# Protein content of Drosophila melanogaster indirect flight muscle across late pupal and early adult stages [1-223 of 2237]

Indirect flight muscles were dissected from fruit flies at 72 hours after puparium formation, when sarcomeres are still growing, and from one-day-old adults. Both control (w1118) flies and bru1 mutants were included. Bruno 1 is a CELF-family RNA-binding protein that controls alternative splicing and the switch to mature sarcomere protein isoforms. This page pools all genotypes and stages to show what the tissue contains overall.

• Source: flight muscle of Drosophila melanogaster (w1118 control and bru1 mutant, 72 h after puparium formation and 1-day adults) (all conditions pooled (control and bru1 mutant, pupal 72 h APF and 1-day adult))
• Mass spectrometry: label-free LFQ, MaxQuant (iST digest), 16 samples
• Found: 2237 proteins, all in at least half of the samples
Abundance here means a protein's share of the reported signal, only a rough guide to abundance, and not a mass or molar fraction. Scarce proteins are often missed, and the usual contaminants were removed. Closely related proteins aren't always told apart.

{"Gene": "Mhc", "Protein name": "Myosin heavy chain, muscle", "Abundance (%)": 16}
{"Gene": "Act88F", "Protein name": "Actin, indirect flight muscle", "Abundance (%)": 4.5}
{"Gene": "ATPsynbeta", "Protein name": "ATP synthase subunit beta, mitochondrial", "Abundance (%)": 3.7}
{"Gene": "blw", "Protein name": "ATP synthase subunit alpha, mitochondrial", "Abundance (%)": 2.4}
{"Gene": "mAcon1", "Protein name": "Aconitate hydratase, mitochondrial", "Abundance (%)": 1.8}
{"Gene": "sesB", "Protein name": "ADP,ATP carrier protein", "Abundance (%)": 1.4}
{"Gene": "Mlc2", "Protein name": "Myosin regulatory light chain 2", "Abundance (%)": 1.4}
{"Gene": "Tm1", "Protein name": "Tropomyosin-1, isoforms 9A/A/B", "Abundance (%)": 1.2}
{"Gene": "bt", "Protein name": "Bent, isoform F", "Abundance (%)": 1.1}
{"Gene": "Tm2", "Protein name": "Tropomyosin-2", "Abundance (%)": 1.1}
{"Gene": "Prm", "Protein name": "Paramyosin, long form", "Abundance (%)": 1.1}
{"Gene": "porin", "Protein name": "Voltage-dependent anion-selective channel", "Abundance (%)": 0.93}
{"Gene": "Argk1", "Protein name": "Arginine kinase 1", "Abundance (%)": 0.92}
{"Gene": "sls", "Protein name": "Titin", "Abundance (%)": 0.86}
{"Gene": "Cs1", "Protein name": "Probable citrate synthase, mitochondrial", "Abundance (%)": 0.84}
{"Gene": "UQCR-C1", "Protein name": "Mitochondrial-processing peptidase subunit beta", "Abundance (%)": 0.81}
{"Gene": "up", "Protein name": "Troponin T, skeletal muscle", "Abundance (%)": 0.79}
{"Gene": "Idh3a", "Protein name": "Probable isocitrate dehydrogenase [NAD] subunit alpha, mitochondrial", "Abundance (%)": 0.76}
{"Gene": "FASN1", "Protein name": "3-oxoacyl-[acyl-carrier-protein] reductase", "Abundance (%)": 0.75}
{"Gene": "UQCR-C2", "Protein name": "AT02348p", "Abundance (%)": 0.72}
{"Gene": "ATPsynO", "Protein name": "ATP synthase subunit O, mitochondrial", "Abundance (%)": 0.72}
{"Gene": "SERCA", "Protein name": "Calcium-transporting ATPase sarcoplasmic/endoplasmic reticulum type", "Abundance (%)": 0.66}
{"Gene": "Mlc1", "Protein name": "Myosin light chain alkali", "Abundance (%)": 0.58}
{"Gene": "Gpo1", "Protein name": "Glycerol-3-phosphate dehydrogenase", "Abundance (%)": 0.57}
{"Gene": "GstS1", "Protein name": "Glutathione S-transferase S1", "Abundance (%)": 0.56}
{"Gene": "Nc73EF", "Protein name": "Neural conserved at 73EF, isoform I", "Abundance (%)": 0.53}
{"Gene": "Hsp60A", "Protein name": "Heat shock protein 60A", "Abundance (%)": 0.52}
{"Gene": "Actn", "Protein name": "Alpha-actinin, sarcomeric", "Abundance (%)": 0.52}
{"Gene": "Eno", "Protein name": "Enolase", "Abundance (%)": 0.51}
{"Gene": "ATPsynD", "Protein name": "ATP synthase subunit d, mitochondrial", "Abundance (%)": 0.5}
{"Gene": "Mdh2", "Protein name": "Malate dehydrogenase", "Abundance (%)": 0.5}
{"Gene": "COX5A", "Protein name": "Cytochrome c oxidase subunit 5A, mitochondrial", "Abundance (%)": 0.48}
{"Gene": "wupA", "Protein name": "Troponin I", "Abundance (%)": 0.47}
{"Gene": "eEF1alpha1", "Protein name": "Elongation factor 1-alpha 1", "Abundance (%)": 0.47}
{"Gene": "PCB", "Protein name": "Pyruvate carboxylase", "Abundance (%)": 0.45}
{"Gene": "Pdi", "Protein name": "Protein disulfide-isomerase", "Abundance (%)": 0.45}
{"Gene": "ATPsyngamma", "Protein name": "ATP synthase subunit gamma, mitochondrial", "Abundance (%)": 0.4}
{"Gene": "anon-WO0153538.36", "Protein name": "Acetyl-CoA deacylase", "Abundance (%)": 0.4}
{"Gene": "SdhA", "Protein name": "Succinate dehydrogenase [ubiquinone] flavoprotein subunit, mitochondrial", "Abundance (%)": 0.39}
{"Gene": "ATPsyndelta", "Protein name": "ATP synthase, delta subunit, isoform A", "Abundance (%)": 0.38}
{"Gene": "Strn-Mlck", "Protein name": "Stretchin-Mlck, isoform R", "Abundance (%)": 0.38}
{"Gene": "Mpcp1", "Protein name": "Phosphate carrier protein, mitochondrial", "Abundance (%)": 0.38}
{"Gene": "Hsc70-5", "Protein name": "Heat shock 70 kDa protein cognate 5", "Abundance (%)": 0.37}
{"Gene": "Idh3g", "Protein name": "Isocitrate dehydrogenase (NAD(+)) 3 non-catalytic subunit gamma, isoform C", "Abundance (%)": 0.37}
{"Gene": "Hsc70-4", "Protein name": "Heat shock 70 kDa protein cognate 4", "Abundance (%)": 0.36}
{"Gene": "ATPsynB", "Protein name": "ATP synthase subunit b, mitochondrial", "Abundance (%)": 0.36}
{"Gene": "Obsc", "Protein name": "Protein Obscurin", "Abundance (%)": 0.35}
{"Gene": "ND-75", "Protein name": "NADH-ubiquinone oxidoreductase 75 kDa subunit, mitochondrial", "Abundance (%)": 0.34}
{"Gene": "ScsbetaA", "Protein name": "Succinate--CoA ligase", "Abundance (%)": 0.33}
{"Gene": "muc", "Protein name": "Dihydrolipoyllysine-residue acetyltransferase", "Abundance (%)": 0.32}
{"Gene": "fln", "Protein name": "Flightin", "Abundance (%)": 0.32}
{"Gene": "Mf", "Protein name": "Mf5 protein", "Abundance (%)": 0.32}
{"Gene": "TpnC4", "Protein name": "FI07231p", "Abundance (%)": 0.31}
{"Gene": "E3", "Protein name": "Dihydrolipoyl dehydrogenase", "Abundance (%)": 0.3}
{"Gene": "Gapdh2", "Protein name": "Glyceraldehyde-3-phosphate dehydrogenase 2", "Abundance (%)": 0.29}
{"Gene": "eEF2", "Protein name": "Eukaryotic translation elongation factor 2", "Abundance (%)": 0.29}
{"Gene": "apolpp", "Protein name": "Apolipophorins", "Abundance (%)": 0.29}
{"Gene": "Gdh", "Protein name": "Glutamate dehydrogenase, mitochondrial", "Abundance (%)": 0.28}
{"Gene": "Pdhb", "Protein name": "Pyruvate dehydrogenase E1 component subunit beta, mitochondrial", "Abundance (%)": 0.27}
{"Gene": "Idh3b", "Protein name": "Isocitric dehydrogenase subunit beta", "Abundance (%)": 0.27}
{"Gene": "regucalcin", "Protein name": "Regucalcin homologue", "Abundance (%)": 0.24}
{"Gene": "Hsp83", "Protein name": "Heat shock protein 83", "Abundance (%)": 0.24}
{"Gene": "Ald1", "Protein name": "Fructose-bisphosphate aldolase", "Abundance (%)": 0.24}
{"Gene": "Hsc70-3", "Protein name": "Endoplasmic reticulum chaperone BiP", "Abundance (%)": 0.24}
{"Gene": "Fum1", "Protein name": "Fumarate hydratase", "Abundance (%)": 0.24}
{"Gene": "alphaTub84D/alphaTub84B", "Protein name": "Tubulin alpha-3 chain", "Abundance (%)": 0.23}
{"Gene": "Pdha", "Protein name": "Pyruvate dehydrogenase E1 component subunit alpha", "Abundance (%)": 0.23}
{"Gene": "RyR", "Protein name": "Ryanodine receptor, isoform G", "Abundance (%)": 0.23}
{"Gene": "Scsalpha1", "Protein name": "Succinate--CoA ligase [ADP/GDP-forming] subunit alpha, mitochondrial", "Abundance (%)": 0.23}
{"Gene": "ND-42", "Protein name": "NADH dehydrogenase [ubiquinone] 1 alpha subcomplex subunit 10, mitochondrial", "Abundance (%)": 0.22}
{"Gene": "Cyt-c1", "Protein name": "Cytochrome c1, isoform A", "Abundance (%)": 0.22}
{"Gene": "bsf", "Protein name": "Bicoid stability factor", "Abundance (%)": 0.22}
{"Gene": "Act87E", "Protein name": "Actin-87E", "Abundance (%)": 0.22}
{"Gene": "Hsp23", "Protein name": "Heat shock protein 23", "Abundance (%)": 0.22}
{"Gene": "ATPsynCF6", "Protein name": "ATP synthase-coupling factor 6, mitochondrial", "Abundance (%)": 0.22}
{"Gene": "COX5B", "Protein name": "Cytochrome c oxidase subunit 5B, isoform A", "Abundance (%)": 0.21}
{"Gene": "Atpalpha", "Protein name": "Sodium/potassium-transporting ATPase subunit alpha", "Abundance (%)": 0.21}
{"Gene": "Zasp52", "Protein name": "Z band alternatively spliced PDZ-motif protein 52, isoform X", "Abundance (%)": 0.2}
{"Gene": "l(2)01289", "Protein name": "Lethal (2) 01289, isoform K", "Abundance (%)": 0.2}
{"Gene": "betaTub56D", "Protein name": "Tubulin beta-1 chain", "Abundance (%)": 0.2}
{"Gene": "ND-49", "Protein name": "Complex I-49kD", "Abundance (%)": 0.2}
{"Gene": "Mtpalpha", "Protein name": "Enoyl-CoA hydratase", "Abundance (%)": 0.2}
{"Gene": "Aldh", "Protein name": "Aldehyde dehydrogenase", "Abundance (%)": 0.2}
{"Gene": "ATPsynF", "Protein name": "Putative ATP synthase subunit f, mitochondrial", "Abundance (%)": 0.18}
{"Gene": "Lsp2", "Protein name": "Larval serum protein 2", "Abundance (%)": 0.18}
{"Gene": "Act57B", "Protein name": "Actin-57B", "Abundance (%)": 0.18}
{"Gene": "cype", "Protein name": "Cyclope, isoform A", "Abundance (%)": 0.17}
{"Gene": "Mitofilin", "Protein name": "MICOS complex subunit Mic60", "Abundance (%)": 0.17}
{"Gene": "alpha-Spec", "Protein name": "Spectrin alpha chain", "Abundance (%)": 0.16}
{"Gene": "ND-30", "Protein name": "NADH dehydrogenase [ubiquinone] iron-sulfur protein 3, mitochondrial", "Abundance (%)": 0.16}
{"Gene": "mt:CoII", "Protein name": "Cytochrome c oxidase subunit 2", "Abundance (%)": 0.16}
{"Gene": "COX4", "Protein name": "Cytochrome c oxidase subunit 4, isoform A", "Abundance (%)": 0.16}
{"Gene": "cher", "Protein name": "Cheerio, isoform G", "Abundance (%)": 0.16}
{"Gene": "RpS27A/Ubi-p63E", "Protein name": "Ubiquitin-ribosomal protein eS31 fusion protein", "Abundance (%)": 0.16}
{"Gene": "UQCR-Q", "Protein name": "Complex III subunit 8", "Abundance (%)": 0.15}
{"Gene": "Idh", "Protein name": "Isocitrate dehydrogenase", "Abundance (%)": 0.15}
{"Gene": "Pyk", "Protein name": "Pyruvate kinase", "Abundance (%)": 0.15}
{"Gene": "levy", "Protein name": "Levy, isoform A", "Abundance (%)": 0.15}
{"Gene": "RFeSP", "Protein name": "Cytochrome b-c1 complex subunit Rieske, mitochondrial", "Abundance (%)": 0.15}
{"Gene": "mEFTu1", "Protein name": "Elongation factor Tu", "Abundance (%)": 0.14}
{"Gene": "ND-39", "Protein name": "NADH dehydrogenase (Ubiquinone) 39 kDa subunit, isoform A", "Abundance (%)": 0.14}
{"Gene": "Msp300", "Protein name": "Muscle-specific protein 300 kDa, isoform K", "Abundance (%)": 0.14}
{"Gene": "SdhB", "Protein name": "Succinate dehydrogenase [ubiquinone] iron-sulfur subunit, mitochondrial", "Abundance (%)": 0.14}
{"Gene": "Adh", "Protein name": "Alcohol dehydrogenase", "Abundance (%)": 0.14}
{"Gene": "roh", "Protein name": "Reduction of Rh1, isoform A", "Abundance (%)": 0.14}
{"Gene": "Tkt", "Protein name": "transketolase", "Abundance (%)": 0.13}
{"Gene": "COX7AL2", "Protein name": "Cytochrome c oxidase subunit 7A-like 2, isoform A", "Abundance (%)": 0.13}
{"Gene": "Cat", "Protein name": "Catalase", "Abundance (%)": 0.13}
{"Gene": "beta-Spec", "Protein name": "Spectrin beta chain", "Abundance (%)": 0.13}
{"Gene": "RpS3A", "Protein name": "Small ribosomal subunit protein eS1", "Abundance (%)": 0.13}
{"Gene": "ERp60", "Protein name": "Protein disulfide-isomerase", "Abundance (%)": 0.13}
{"Gene": "ND-MLRQ", "Protein name": "GEO09626p1", "Abundance (%)": 0.12}
{"Gene": "Pgk", "Protein name": "Phosphoglycerate kinase", "Abundance (%)": 0.12}
{"Gene": "ATPsynG", "Protein name": "ATP synthase subunit", "Abundance (%)": 0.12}
{"Gene": "Tppl", "Protein name": "Trehalose 6-phosphate phosphatase", "Abundance (%)": 0.11}
{"Gene": "Gpdh1", "Protein name": "Glycerol-3-phosphate dehydrogenase [NAD(+)], cytoplasmic", "Abundance (%)": 0.11}
{"Gene": "14-3-3epsilon", "Protein name": "14-3-3 protein epsilon", "Abundance (%)": 0.11}
{"Gene": "eEF1beta", "Protein name": "Probable elongation factor 1-beta", "Abundance (%)": 0.11}
{"Gene": "Tpi", "Protein name": "Triosephosphate isomerase", "Abundance (%)": 0.11}
{"Gene": "Obp99b", "Protein name": "General odorant-binding protein 99b", "Abundance (%)": 0.11}
{"Gene": "alpha-KGDHC", "Protein name": "Dihydrolipoyllysine-residue succinyltransferase component of 2-oxoglutarate dehydrogenase complex, mitochondrial", "Abundance (%)": 0.11}
{"Gene": "Gp93", "Protein name": "Heat shock protein 83", "Abundance (%)": 0.1}
{"Gene": "P5CDh1", "Protein name": "Multifunctional fusion protein", "Abundance (%)": 0.1}
{"Gene": "UQCR-14", "Protein name": "Cytochrome b-c1 complex subunit 7", "Abundance (%)": 0.1}
{"Gene": "Phb2", "Protein name": "Prohibitin", "Abundance (%)": 0.1}
{"Gene": "Mcad", "Protein name": "Medium-chain specific acyl-CoA dehydrogenase, mitochondrial", "Abundance (%)": 0.1}
{"Gene": "Calr", "Protein name": "Calreticulin", "Abundance (%)": 0.1}
{"Gene": "scu", "Protein name": "3-hydroxyacyl-CoA dehydrogenase type-2", "Abundance (%)": 0.1}
{"Gene": "ND-51", "Protein name": "NADH dehydrogenase [ubiquinone] flavoprotein 1, mitochondrial", "Abundance (%)": 0.1}
{"Gene": "RpL4", "Protein name": "Large ribosomal subunit protein uL4", "Abundance (%)": 0.099}
{"Gene": "ND-PDSW", "Protein name": "NADH dehydrogenase [ubiquinone] 1 beta subcomplex subunit 10", "Abundance (%)": 0.099}
{"Gene": "ND-B17", "Protein name": "Complex I-B17", "Abundance (%)": 0.099}
{"Gene": "Glyp", "Protein name": "Glycogen phosphorylase", "Abundance (%)": 0.098}
{"Gene": "His2B", "Protein name": "Histone H2B", "Abundance (%)": 0.098}
{"Gene": "Got2", "Protein name": "Aspartate aminotransferase", "Abundance (%)": 0.097}
{"Gene": "Pglym78", "Protein name": "Phosphoglycerate mutase", "Abundance (%)": 0.096}
{"Gene": "Rtnl1", "Protein name": "Reticulon-like protein", "Abundance (%)": 0.096}
{"Gene": "ND-24", "Protein name": "NADH dehydrogenase (Ubiquinone) 24 kDa subunit, isoform A", "Abundance (%)": 0.095}
{"Gene": "Dmel\\CG5958", "Protein name": "MIP26555p1", "Abundance (%)": 0.094}
{"Gene": "ETFB", "Protein name": "Electron transfer flavoprotein subunit beta", "Abundance (%)": 0.094}
{"Gene": "Act5C", "Protein name": "Actin-5C", "Abundance (%)": 0.094}
{"Gene": "P5CS", "Protein name": "Delta-1-pyrroline-5-carboxylate synthase", "Abundance (%)": 0.094}
{"Gene": "fabp", "Protein name": "Fatty acid binding protein, isoform B", "Abundance (%)": 0.091}
{"Gene": "Phb1", "Protein name": "Prohibitin 1", "Abundance (%)": 0.09}
{"Gene": "Acaa", "Protein name": "HL08109p", "Abundance (%)": 0.09}
{"Gene": "ND-ASHI", "Protein name": "NADH dehydrogenase [ubiquinone] 1 beta subcomplex subunit 8, mitochondrial", "Abundance (%)": 0.089}
{"Gene": "RpS3", "Protein name": "Small ribosomal subunit protein uS3", "Abundance (%)": 0.089}
{"Gene": "ND-23", "Protein name": "NADH dehydrogenase (ubiquinone) 23 kDa subunit", "Abundance (%)": 0.087}
{"Gene": "Dmel\\CG11267", "Protein name": "10 kDa heat shock protein, mitochondrial", "Abundance (%)": 0.087}
{"Gene": "RpLP0", "Protein name": "Large ribosomal subunit protein uL10", "Abundance (%)": 0.086}
{"Gene": "Mtpbeta", "Protein name": "acetyl-CoA C-acyltransferase", "Abundance (%)": 0.086}
{"Gene": "26-29-p", "Protein name": "26-29kD-proteinase", "Abundance (%)": 0.084}
{"Gene": "ACC", "Protein name": "Acetyl-CoA carboxylase", "Abundance (%)": 0.081}
{"Gene": "Tudor-SN", "Protein name": "Staphylococcal nuclease domain-containing protein 1", "Abundance (%)": 0.081}
{"Gene": "Sod2", "Protein name": "Superoxide dismutase [Mn], mitochondrial", "Abundance (%)": 0.081}
{"Gene": "Act79B", "Protein name": "Actin, larval muscle", "Abundance (%)": 0.08}
{"Gene": "RpS19a", "Protein name": "Small ribosomal subunit protein eS19A", "Abundance (%)": 0.078}
{"Gene": "Fbp2", "Protein name": "Fat body protein 2", "Abundance (%)": 0.077}
{"Gene": "BcDNA:RE33866", "Protein name": "ATP synthase F1 subunit epsilon", "Abundance (%)": 0.076}
{"Gene": "ND-B16.6", "Protein name": "Complex I-B16.6", "Abundance (%)": 0.075}
{"Gene": "sta", "Protein name": "Small ribosomal subunit protein uS2", "Abundance (%)": 0.075}
{"Gene": "eEF1gamma", "Protein name": "Elongation factor 1-gamma", "Abundance (%)": 0.075}
{"Gene": "Afg3l2", "Protein name": "AFG3 like matrix AAA peptidase subunit 2, isoform A", "Abundance (%)": 0.073}
{"Gene": "ND-13B", "Protein name": "NADH dehydrogenase (Ubiquinone) 13 kDa B subunit", "Abundance (%)": 0.073}
{"Gene": "14-3-3zeta", "Protein name": "14-3-3 protein zeta", "Abundance (%)": 0.072}
{"Gene": "UQCR-6.4", "Protein name": "GEO11443p1", "Abundance (%)": 0.072}
{"Gene": "Dmel\\CG1674", "Protein name": "Uncharacterized protein, isoform K", "Abundance (%)": 0.072}
{"Gene": "wal", "Protein name": "Electron transfer flavoprotein subunit alpha", "Abundance (%)": 0.072}
{"Gene": "Prx3", "Protein name": "Thioredoxin-dependent peroxide reductase, mitochondrial", "Abundance (%)": 0.071}
{"Gene": "cathD", "Protein name": "Cathepsin D", "Abundance (%)": 0.071}
{"Gene": "ND-B22", "Protein name": "NADH dehydrogenase [ubiquinone] 1 beta subcomplex subunit 9", "Abundance (%)": 0.071}
{"Gene": "RpL17", "Protein name": "Large ribosomal subunit protein uL22", "Abundance (%)": 0.07}
{"Gene": "RpL6", "Protein name": "60S ribosomal protein L6", "Abundance (%)": 0.069}
{"Gene": "Pgi", "Protein name": "Glucose-6-phosphate isomerase", "Abundance (%)": 0.068}
{"Gene": "ND-B17.2", "Protein name": "NADH dehydrogenase [ubiquinone] 1 alpha subcomplex subunit 12", "Abundance (%)": 0.068}
{"Gene": "Cisd", "Protein name": "CDGSH iron-sulfur domain protein", "Abundance (%)": 0.068}
{"Gene": "Cyt-c-p", "Protein name": "Cytochrome c-2", "Abundance (%)": 0.067}
{"Gene": "RpL3", "Protein name": "Large ribosomal subunit protein uL3", "Abundance (%)": 0.067}
{"Gene": "ND-SGDH", "Protein name": "Complex I-SGDH", "Abundance (%)": 0.067}
{"Gene": "RpS7", "Protein name": "Small ribosomal subunit protein eS7", "Abundance (%)": 0.067}
{"Gene": "His4", "Protein name": "Histone H4", "Abundance (%)": 0.066}
{"Gene": "RpS2", "Protein name": "Small ribosomal subunit protein uS5", "Abundance (%)": 0.066}
{"Gene": "RpS4", "Protein name": "Small ribosomal subunit protein eS4", "Abundance (%)": 0.066}
{"Gene": "Hsp68", "Protein name": "Heat shock protein 68", "Abundance (%)": 0.065}
{"Gene": "ND-18", "Protein name": "NADH dehydrogenase [ubiquinone] iron-sulfur protein 4, mitochondrial", "Abundance (%)": 0.065}
{"Gene": "Dmel\\CG9577", "Protein name": "Delta(3,5)-Delta(2,4)-dienoyl-CoA isomerase, mitochondrial", "Abundance (%)": 0.063}
{"Gene": "Lam", "Protein name": "Lamin Dm0", "Abundance (%)": 0.062}
{"Gene": "BEST:GH11240", "Protein name": "5-aminoimidazole-4-carboxamide ribonucleotide formyltransferase", "Abundance (%)": 0.062}
{"Gene": "Cchl", "Protein name": "Cytochrome c heme lyase", "Abundance (%)": 0.061}
{"Gene": "Irp-1B", "Protein name": "Citrate hydro-lyase", "Abundance (%)": 0.061}
{"Gene": "Tig", "Protein name": "Tiggrin", "Abundance (%)": 0.061}
{"Gene": "eEF1alpha2", "Protein name": "Elongation factor 1-alpha 2", "Abundance (%)": 0.061}
{"Gene": "COX6B", "Protein name": "Cytochrome c oxidase subunit", "Abundance (%)": 0.061}
{"Gene": "Gs1", "Protein name": "Glutamine synthetase 1, mitochondrial", "Abundance (%)": 0.061}
{"Gene": "P32", "Protein name": "CG6459 protein", "Abundance (%)": 0.06}
{"Gene": "RpLP1", "Protein name": "Large ribosomal subunit protein P1", "Abundance (%)": 0.059}
{"Gene": "RpS8", "Protein name": "Small ribosomal subunit protein eS8", "Abundance (%)": 0.059}
{"Gene": "RpS10b", "Protein name": "Small ribosomal subunit protein eS10B", "Abundance (%)": 0.059}
{"Gene": "Stoml2", "Protein name": "IP15825p", "Abundance (%)": 0.059}
{"Gene": "RpL10Ab", "Protein name": "Large ribosomal subunit protein uL1", "Abundance (%)": 0.059}
{"Gene": "zip", "Protein name": "Zipper, isoform C", "Abundance (%)": 0.059}
{"Gene": "Prx5", "Protein name": "Peroxiredoxin-5", "Abundance (%)": 0.058}
{"Gene": "eEF5", "Protein name": "Eukaryotic translation initiation factor 5A", "Abundance (%)": 0.058}
{"Gene": "RpL31", "Protein name": "Large ribosomal subunit protein eL31", "Abundance (%)": 0.058}
{"Gene": "ATPCL", "Protein name": "ATP-citrate synthase", "Abundance (%)": 0.058}
{"Gene": "ND-B15", "Protein name": "Complex I-B15", "Abundance (%)": 0.058}
{"Gene": "Ak2", "Protein name": "Adenylate kinase 2", "Abundance (%)": 0.057}
{"Gene": "CG7072", "Protein name": "GEO11286p1", "Abundance (%)": 0.056}
{"Gene": "ATPsynE", "Protein name": "ATP synthase subunit e, mitochondrial", "Abundance (%)": 0.056}
{"Gene": "cg7461", "Protein name": "Very long-chain specific acyl-CoA dehydrogenase, mitochondrial", "Abundance (%)": 0.056}
{"Gene": "RpL12", "Protein name": "60S ribosomal protein L12", "Abundance (%)": 0.056}
{"Gene": "mRpL12", "Protein name": "GM03767p", "Abundance (%)": 0.056}
{"Gene": "ND-B14.5A", "Protein name": "Complex I-B14.5a", "Abundance (%)": 0.055}
{"Gene": "RpS27", "Protein name": "40S ribosomal protein S27", "Abundance (%)": 0.055}
{"Gene": "Rack1", "Protein name": "Small ribosomal subunit protein RACK1", "Abundance (%)": 0.054}
{"Gene": "RpS18", "Protein name": "Small ribosomal subunit protein uS13", "Abundance (%)": 0.054}
{"Gene": "RpL13", "Protein name": "Large ribosomal subunit protein eL13", "Abundance (%)": 0.054}
{"Gene": "PHGPx", "Protein name": "Glutathione peroxidase", "Abundance (%)": 0.054}
{"Gene": "PMCA", "Protein name": "Calcium-transporting ATPase", "Abundance (%)": 0.053}
{"Gene": "slgA", "Protein name": "Proline dehydrogenase 1, mitochondrial", "Abundance (%)": 0.053}
{"Gene": "ND-19", "Protein name": "NADH dehydrogenase [ubiquinone] 1 alpha subcomplex subunit 8", "Abundance (%)": 0.053}
{"Gene": "Dmel\\CG2233", "Protein name": "GH20802p", "Abundance (%)": 0.053}
{"Gene": "Hsp26", "Protein name": "Heat shock protein 26", "Abundance (%)": 0.052}

Myosin heavy chain and the flight-muscle actin Act88F lead the list, followed by other thick- and thin-filament components such as paramyosin, tropomyosins, troponins and myosin light chains, along with giant sarcomere proteins like titin (sls) and obscurin. Mitochondrial ATP synthase, TCA-cycle enzymes and the ADP/ATP carrier are also prominent, which fits the strongly oxidative character of flight muscle.